**ACTR2, Actin-related protein 2 in Felis catus**

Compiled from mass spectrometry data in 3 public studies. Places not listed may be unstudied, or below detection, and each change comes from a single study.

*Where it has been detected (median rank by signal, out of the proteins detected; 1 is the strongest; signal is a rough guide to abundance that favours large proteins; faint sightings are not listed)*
• oocytes | rank 360 of 3200 (1 study)
• blood serum | rank 800 of 1600 (1 study)
• connective tissue | rank 1200 of 1800 (1 study)